## Sus scrofa Ubiquinone biosynthesis O-methyltransferase, mitochondrial (COQ3) [A0A287B6T3]

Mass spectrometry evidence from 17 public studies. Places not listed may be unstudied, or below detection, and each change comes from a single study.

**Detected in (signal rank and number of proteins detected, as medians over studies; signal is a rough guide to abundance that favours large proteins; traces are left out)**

• heart left ventricle	#430 of 2400 (2 studies, 390 to 470)
• heart	#420 of 2400 (1 study)
• heart	#500 of 1400 (1 study)
• skeletal muscle	#960 of 3000 (1 study)
• longissimus dorsi muscle	#1400 of 5100 (1 study)
• pancreas	#1800 of 6500 (2 studies, 1700 to 2000)
• oocytes	#990 of 1700 (1 study)
• vocal fold	#1100 of 1600 (1 study)
• fermented sausage (Sus scrofa with Lactococcus lactis)	#1200 of 1900 (1 study)
• anterior pituitary cells	#2200 of 6400 (1 study)
• granulosa cells	#1700 of 3700 (2 studies, 1500 to 2000)
• pituitary gland	#2800 of 6400 (1 study)
• cerebral cortex	#2600 of 4600 (1 study)
• caudate nucleus	#2800 of 5100 (1 study)
• pancreatic ductal organoids	#3700 of 8300 (1 study)

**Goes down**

• skeletal muscle (tibialis cranialis) of 3.5-month-old pigs; Duchenne muscular dystrophy model (DMD exon 52 deletion) vs wild type: 1.8x (n=3)